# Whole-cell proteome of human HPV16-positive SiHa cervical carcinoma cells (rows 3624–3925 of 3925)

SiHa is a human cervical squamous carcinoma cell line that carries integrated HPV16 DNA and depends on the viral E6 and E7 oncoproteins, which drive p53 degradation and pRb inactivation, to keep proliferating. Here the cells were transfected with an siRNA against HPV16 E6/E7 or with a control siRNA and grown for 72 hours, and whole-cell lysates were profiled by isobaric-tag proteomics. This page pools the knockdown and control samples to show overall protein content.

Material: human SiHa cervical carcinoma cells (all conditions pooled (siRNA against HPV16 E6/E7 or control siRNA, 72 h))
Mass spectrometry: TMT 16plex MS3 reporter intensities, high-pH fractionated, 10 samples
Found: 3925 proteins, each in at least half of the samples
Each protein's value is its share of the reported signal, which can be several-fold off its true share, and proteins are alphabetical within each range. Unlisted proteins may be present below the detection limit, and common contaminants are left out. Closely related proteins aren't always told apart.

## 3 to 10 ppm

| symbol | name |
| --- | --- |
| AARS2 | Alanine--tRNA ligase, mitochondrial |
| ABCB10 | ATP-binding cassette sub-family B member 10, mitochondrial |
| ABCD1 | ATP-binding cassette sub-family D member 1 |
| ACOX1 | Peroxisomal acyl-coenzyme A oxidase 1 |
| ADAM9 | Disintegrin and metalloproteinase domain-containing protein 9 |
| AFG2A | ATPase family gene 2 protein homolog A |
| AGO3/AGO1/AGO4 | Protein argonaute-3 |
| AJUBA | LIM domain-containing protein ajuba |
| ANAPC1 | Anaphase-promoting complex subunit 1 |
| ANAPC4 | Anaphase-promoting complex subunit 4 |
| APOO | MICOS complex subunit MIC26 |
| ARAF | Serine/threonine-protein kinase A-Raf |
| ARFGEF1 | Brefeldin A-inhibited guanine nucleotide-exchange protein 1 |
| ARID1B | AT-rich interactive domain-containing protein 1B |
| ARSA | Arylsulfatase A |
| ASAP1 | Arf-GAP with SH3 domain, ANK repeat and PH domain-containing protein 1 |
| ATPAF2 | ATP synthase mitochondrial F1 complex assembly factor 2 |
| BABAM2 | BRISC and BRCA1-A complex member 2 |
| BAIAP2 | BAR/IMD domain-containing adapter protein 2 |
| BAP1 | Ubiquitin carboxyl-terminal hydrolase BAP1 |
| BCKDHB | 2-oxoisovalerate dehydrogenase subunit beta, mitochondrial |
| BCL2L12 | Bcl-2-like protein 12 |
| BCL3 | B-cell lymphoma 3 protein |
| BOD1L1 | Biorientation of chromosomes in cell division protein 1-like 1 |
| BPGM | Bisphosphoglycerate mutase |
| CACTIN | Splicing factor Cactin |
| CARD19 | Caspase recruitment domain-containing protein 19 |
| CCDC25 | Coiled-coil domain-containing protein 25 |
| CEPT1 | Choline/ethanolaminephosphotransferase 1 |
| CFAP298 | Cilia- and flagella-associated protein 298 |
| CHMP1B | Charged multivesicular body protein 1b |
| CLIC5/CLIC6 | Chloride intracellular channel protein 5 |
| CMIP | C-Maf-inducing protein |
| COBLL1 | Cordon-bleu protein-like 1 |
| CORO1A | Coronin-1A |
| CSNK1E | Casein kinase I isoform epsilon |
| CTTNBP2NL | CTTNBP2 N-terminal-like protein |
| DIP2A | Disco-interacting protein 2 homolog A |
| DOCK9 | Dedicator of cytokinesis protein 9 |
| DTX3L | E3 ubiquitin-protein ligase DTX3L |
| DYNC2H1 | Cytoplasmic dynein 2 heavy chain 1 |
| EHBP1 | EH domain-binding protein 1 |
| EIF2AK4 | eIF-2-alpha kinase GCN2 |
| EML3 | Echinoderm microtubule-associated protein-like 3 |
| ERCC6L | DNA excision repair protein ERCC-6-like |
| ERRFI1 | ERBB receptor feedback inhibitor 1 |
| FAM120C | Constitutive coactivator of PPAR-gamma-like protein 2 |
| FDFT1 | Squalene synthase |
| FHIP2A | FHF complex subunit HOOK interacting protein 2A |
| FRYL | Protein furry homolog-like |
| FZD6 | Frizzled-6 |
| GADD45GIP1 | Large ribosomal subunit protein mL64 |
| GAN | Gigaxonin |
| GATB | Glutamyl-tRNA(Gln) amidotransferase subunit B, mitochondrial |
| GFER | FAD-linked sulfhydryl oxidase ALR |
| GIT2 | ARF GTPase-activating protein GIT2 |
| GLMN | Glomulin |
| GNAQ | Guanine nucleotide-binding protein G(q) subunit alpha |
| GOLGA5 | Golgin subfamily A member 5 |
| GPAT3/GPAT4 | Glycerol-3-phosphate acyltransferase 3 |
| GPATCH1 | G patch domain-containing protein 1 |
| HDAC7 | Histone deacetylase 7 |
| HTT | Huntingtin |
| HYI | Putative hydroxypyruvate isomerase |
| IGF2BP2 | Insulin-like growth factor 2 mRNA-binding protein 2 |
| IL1RAP | Interleukin-1 receptor accessory protein |
| IRF2BP1 | Interferon regulatory factor 2-binding protein 1 |
| ITPRIP | Inositol 1,4,5-trisphosphate receptor-interacting protein |
| KATNA1 | Katanin p60 ATPase-containing subunit A1 |
| KIDINS220 | Kinase D-interacting substrate of 220 kDa |
| KIF11 | Kinesin-like protein KIF11 |
| KIF1B/KIF1A | Kinesin-like protein KIF1B |
| KIN | DNA/RNA-binding protein KIN17 |
| KNOP1 | Lysine-rich nucleolar protein 1 |
| LAMC2 | Laminin subunit gamma-2 |
| LAMTOR1 | Ragulator complex protein LAMTOR1 |
| LCMT2 | tRNA wybutosine-synthesizing protein 4 |
| LGMN | Legumain |
| LIG3 | DNA ligase 3 |
| LRATD2 | Protein LRATD2 |
| LRRC1 | Leucine-rich repeat-containing protein 1 |
| MAP3K2 | Mitogen-activated protein kinase kinase kinase 2 |
| MAPKAPK3 | MAP kinase-activated protein kinase 3 |
| MAPRE3 | Microtubule-associated protein RP/EB family member 3 |
| MECP2 | Methyl-CpG-binding protein 2 |
| MED27 | Mediator of RNA polymerase II transcription subunit 27 |
| MGST3 | Glutathione S-transferase 3, mitochondrial |
| MLF2 | Myeloid leukemia factor 2 |
| MLLT1 | Protein ENL |
| MMUT | Methylmalonyl-CoA mutase, mitochondrial |
| MROH1 | Maestro heat-like repeat-containing protein family member 1 |
| MRPL13 | Large ribosomal subunit protein uL13m |
| MRPL14 | Large ribosomal subunit protein uL14m |
| MRPS25 | Small ribosomal subunit protein mS25 |
| MSTO1 | Protein misato homolog 1 |
| MTA3 | Metastasis-associated protein MTA3 |
| MTRR | Methionine synthase reductase |
| MYD88 | Myeloid differentiation primary response protein MyD88 |
| NACC1/NACC2 | Nucleus accumbens-associated protein 1 |
| NCOA3 | Nuclear receptor coactivator 3 |
| NDUFB6 | NADH dehydrogenase [ubiquinone] 1 beta subcomplex subunit 6 |
| NDUFS6 | NADH dehydrogenase [ubiquinone] iron-sulfur protein 6, mitochondrial |
| NECAP2 | Adaptin ear-binding coat-associated protein 2 |
| NEDD4 | E3 ubiquitin-protein ligase NEDD4 |
| NEFH | Neurofilament heavy polypeptide |
| NEO1 | Neogenin |
| NKTR | NK-tumor recognition protein |
| NOA1 | Nitric oxide-associated protein 1 |
| NOP9 | Nucleolar protein 9 |
| NUBP2 | Cytosolic Fe-S cluster assembly factor NUBP2 |
| NUDT1 | Oxidized purine nucleoside triphosphate hydrolase |
| NUF2 | Kinetochore protein Nuf2 |
| OSBP2 | Oxysterol-binding protein 2 |
| OVCA2 | Esterase OVCA2 |
| PANK4 | 4'-phosphopantetheine phosphatase |
| PAPOLG | Poly(A) polymerase gamma |
| PAXX | Protein PAXX |
| PCNT | Pericentrin |
| PCYT2 | Ethanolamine-phosphate cytidylyltransferase |
| PDCD2 | Programmed cell death protein 2 |
| PDE4DIP | Myomegalin |
| PDPK1/PDPK2P | 3-phosphoinositide-dependent protein kinase 1 |
| PHLDA3 | Pleckstrin homology-like domain family A member 3 |
| PIEZO1 | Piezo-type mechanosensitive ion channel component 1 |
| PLD2 | Phospholipase D2 |
| PLXNA1/PLXNA3 | Plexin-A1 |
| POFUT2 | GDP-fucose protein O-fucosyltransferase 2 |
| POLB | DNA polymerase beta |
| POLR3D | DNA-directed RNA polymerase III subunit RPC4 |
| POP5 | Ribonuclease P/MRP protein subunit POP5 |
| PPIL3 | Peptidyl-prolyl cis-trans isomerase-like 3 |
| PPP2R5B | Serine/threonine-protein phosphatase 2A 56 kDa regulatory subunit beta isoform |
| PPP4C | Serine/threonine-protein phosphatase 4 catalytic subunit |
| PRUNE1 | Exopolyphosphatase PRUNE1 |
| PSEN1/PSEN2 | Presenilin-1 |
| PTER | N-acetyltaurine hydrolase |
| R3HDM1 | R3H domain-containing protein 1 |
| RAB4B/RAB4A | Ras-related protein Rab-4B |
| RABEP2 | Rab GTPase-binding effector protein 2 |
| RANBP6 | Ran-binding protein 6 |
| RAPGEF6 | Rap guanine nucleotide exchange factor 6 |
| RBM12B | RNA-binding protein 12B |
| RELCH | RAB11-binding protein RELCH |
| RGPD5/RGPD8 | RANBP2-like and GRIP domain-containing protein 5/6 |
| RIDA | 2-iminobutanoate/2-iminopropanoate deaminase |
| RIPK1 | Receptor-interacting serine/threonine-protein kinase 1 |
| RNF126 | E3 ubiquitin-protein ligase RNF126 |
| RPS19BP1 | Active regulator of SIRT1 |
| RPS6KB1 | Ribosomal protein S6 kinase beta-1 |
| RRAGC/RRAGD | Ras-related GTP-binding protein C |
| SAP30BP | SAP30-binding protein |
| SETX | Probable helicase senataxin |
| SH3BP1/BARGIN | SH3 domain-binding protein 1 |
| SHCBP1 | SHC SH2 domain-binding protein 1 |
| SMARCAD1 | SWI/SNF-related matrix-associated actin-dependent regulator of chromatin subfamily A containing DEAD/H box 1 |
| SMYD3 | Histone-lysine N-methyltransferase SMYD3 |
| SNIP1 | Smad nuclear-interacting protein 1 |
| SNX27 | Sorting nexin-27 |
| SPATS2L | SPATS2-like protein |
| SPG7 | Mitochondrial inner membrane m-AAA protease component paraplegin |
| SRFBP1 | Serum response factor-binding protein 1 |
| STC1 | Stanniocalcin-1 |
| STMN3 | Stathmin-3 |
| STX12 | Syntaxin-12 |
| STX16 | Syntaxin-16 |
| SYNGR2 | Synaptogyrin-2 |
| SYNJ1 | Synaptojanin-1 |
| TAF7 | Transcription initiation factor TFIID subunit 7 |
| TAOK1/TAOK2 | Serine/threonine-protein kinase TAO1 |
| TBC1D10A | TBC1 domain family member 10A |
| TBC1D22A | TBC1 domain family member 22A |
| TFCP2 | Alpha-globin transcription factor CP2 |
| TNFAIP8 | Tumor necrosis factor alpha-induced protein 8 |
| TRA2A | Transformer-2 protein homolog alpha |
| TRIM21 | E3 ubiquitin-protein ligase TRIM21 |
| TRIM47 | E3 ubiquitin-protein ligase TRIM47 |
| TRMT13 | tRNA:m(4)X modification enzyme TRM13 homolog |
| TUBG1/TUBG2 | Tubulin gamma-1 chain |
| TWSG1 | Twisted gastrulation protein homolog 1 |
| UBL7 | Ubiquitin-like protein 7 |
| VPS28 | Vacuolar protein sorting-associated protein 28 homolog |
| VPS35L | VPS35 endosomal protein-sorting factor-like |
| VPS37A | Vacuolar protein sorting-associated protein 37A |
| WDR46 | WD repeat-containing protein 46 |
| WDR73 | Integrator complex assembly factor WDR73 |
| WRNIP1 | ATPase WRNIP1 |
| XPR1 | Solute carrier family 53 member 1 |
| YTHDC2 | 3'-5' RNA helicase YTHDC2 |
| ZDHHC13 | Palmitoyltransferase ZDHHC13 |
| ZDHHC5 | Palmitoyltransferase ZDHHC5 |
| ZDHHC6 | Palmitoyltransferase ZDHHC6 |
| ZFP91 | E3 ubiquitin-protein ligase ZFP91 |
| ZFPL1 | Zinc finger protein-like 1 |
| ZNF143/ZNF76 | Zinc finger protein 143 |
| ZNF512B | Zinc finger protein 512B |
| ZNF800 | Zinc finger protein 800 |

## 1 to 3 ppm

| gene | protein |
| --- | --- |
| ABLIM1 | Actin-binding LIM protein 1 |
| ACSF3 | Malonate--CoA ligase ACSF3, mitochondrial |
| ALKBH4 | Alpha-ketoglutarate-dependent dioxygenase alkB homolog 4 |
| AMD1 | S-adenosylmethionine decarboxylase proenzyme |
| ANKRD17 | Ankyrin repeat domain-containing protein 17 |
| ARHGEF7 | Rho guanine nucleotide exchange factor 7 |
| ARRB1 | Beta-arrestin-1 |
| ASAH1 | Acid ceramidase |
| BRD4 | Bromodomain-containing protein 4 |
| C2orf49 | Ashwin |
| CALCOCO1 | Calcium-binding and coiled-coil domain-containing protein 1 |
| CAMSAP2 | Calmodulin-regulated spectrin-associated protein 2 |
| CDKN1B | Cyclin-dependent kinase inhibitor 1B |
| CIP2A | Protein CIP2A |
| CIT | Citron Rho-interacting kinase |
| CNOT8 | CCR4-NOT transcription complex subunit 8 |
| COG2 | Conserved oligomeric Golgi complex subunit 2 |
| COMMD1 | COMM domain-containing protein 1 |
| COMMD5 | COMM domain-containing protein 5 |
| DDX19B | ATP-dependent RNA helicase DDX19B |
| DLG5 | Disks large homolog 5 |
| DPH5 | Diphthine methyl ester synthase |
| DVL2 | Segment polarity protein dishevelled homolog DVL-2 |
| ELF1 | ETS-related transcription factor Elf-1 |
| ELOVL1 | Very long chain fatty acid elongase 1 |
| EOGT | EGF domain-specific O-linked N-acetylglucosamine transferase |
| FAT1 | Protocadherin Fat 1 |
| FCHO2 | F-BAR domain only protein 2 |
| GK/GK3 | Glycerol kinase |
| GPALPP1 | GPALPP motifs-containing protein 1 |
| GRK2/GRK3 | Beta-adrenergic receptor kinase 1 |
| GTF2A1 | Transcription initiation factor IIA subunit 1 |
| HEATR5B | HEAT repeat-containing protein 5B |
| HEMK2 | Methyltransferase HEMK2 |
| HIF1AN | Hypoxia-inducible factor 1-alpha inhibitor |
| HNMT | Histamine N-methyltransferase |
| INTS14 | Integrator complex subunit 14 |
| IRF2BPL | Probable E3 ubiquitin-protein ligase IRF2BPL |
| ITPR2 | Inositol 1,4,5-trisphosphate-gated calcium channel ITPR2 |
| ITSN2 | Intersectin-2 |
| KLHL26 | Kelch-like protein 26 |
| KMT2A | Histone-lysine N-methyltransferase 2A |
| LIMD1 | LIM domain-containing protein 1 |
| LPCAT4 | Lysophospholipid acyltransferase LPCAT4 |
| LRRC8E | Volume-regulated anion channel subunit LRRC8E |
| MAN1B1 | Endoplasmic reticulum mannosyl-oligosaccharide 1,2-alpha-mannosidase |
| MED23 | Mediator of RNA polymerase II transcription subunit 23 |
| MICAL3 | [F-actin]-monooxygenase MICAL3 |
| MRPL50 | Large ribosomal subunit protein mL50 |
| MTMR12 | Myotubularin-related protein 12 |
| MYO9B | Unconventional myosin-IXb |
| MZT2B/MZT2A | Mitotic-spindle organizing protein 2B |
| NDUFA13 | NADH dehydrogenase [ubiquinone] 1 alpha subcomplex subunit 13 |
| NSRP1 | Nuclear speckle splicing regulatory protein 1 |
| NUDCD3 | NudC domain-containing protein 3 |
| NUDT16L1 | Tudor-interacting repair regulator protein |
| OSTM1 | Osteopetrosis-associated transmembrane protein 1 |
| PDLIM2 | PDZ and LIM domain protein 2 |
| PM20D2 | Xaa-Arg dipeptidase |
| POLG | DNA polymerase subunit gamma-1 |
| POT1 | Protection of telomeres protein 1 |
| PPP6R2 | Serine/threonine-protein phosphatase 6 regulatory subunit 2 |
| PRSS21 | Testisin |
| PTS | 6-pyruvoyl tetrahydrobiopterin synthase |
| RAB12 | Ras-related protein Rab-12 |
| RANBP9 | Ran-binding protein 9 |
| RBM5 | RNA-binding protein 5 |
| RCC1L | RCC1-like G exchanging factor-like protein |
| RDH13 | Retinol dehydrogenase 13 |
| SLC35E1 | Solute carrier family 35 member E1 |
| SLC5A3 | Sodium/myo-inositol cotransporter |
| SLCO4A1 | Solute carrier organic anion transporter family member 4A1 |
| SPAST | Spastin |
| SPATS2 | Spermatogenesis-associated serine-rich protein 2 |
| SPTBN2 | Spectrin beta chain, non-erythrocytic 2 |
| SRCAP | Helicase SRCAP |
| STAMBPL1 | AMSH-like protease |
| STX7 | Syntaxin-7 |
| TIMM10B | Mitochondrial import inner membrane translocase subunit Tim10 B |
| TMEM59 | Transmembrane protein 59 |
| TNRC6B | Trinucleotide repeat-containing gene 6B protein |
| TRIM56 | E3 ubiquitin-protein ligase TRIM56 |
| TRMU | Mitochondrial tRNA-specific 2-thiouridylase 1 |
| TSC2 | Tuberin |
| UBASH3B | Ubiquitin-associated and SH3 domain-containing protein B |
| UBE2G1 | Ubiquitin-conjugating enzyme E2 G1 |
| UBXN6 | UBX domain-containing protein 6 |
| URB2 | Unhealthy ribosome biogenesis protein 2 homolog |
| USP25 | Ubiquitin carboxyl-terminal hydrolase 25 |
| VIRMA | Protein virilizer homolog |
| VPS16 | Vacuolar protein sorting-associated protein 16 homolog |
| WDR41 | WD repeat-containing protein 41 |
| WDR48 | WD repeat-containing protein 48 |
| YJU2B | Probable splicing factor YJU2B |
| YPEL5 | Protein yippee-like 5 |
| ZCCHC3 | Zinc finger CCHC domain-containing protein 3 |

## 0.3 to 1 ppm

| gene | name |
| --- | --- |
| BBX | HMG box transcription factor BBX |
| C19orf25 | UPF0449 protein C19orf25 |
| MBD1 | Methyl-CpG-binding domain protein 1 |
| RBM15B | Putative RNA-binding protein 15B |
| SP1 | Transcription factor Sp1 |
| SPCS3 | Signal peptidase complex subunit 3 |
| STX10 | Syntaxin-10 |
| TMEM50B | Transmembrane protein 50B |
| VIPAS39 | Spermatogenesis-defective protein 39 homolog |
| VPS26C | Vacuolar protein sorting-associated protein 26C |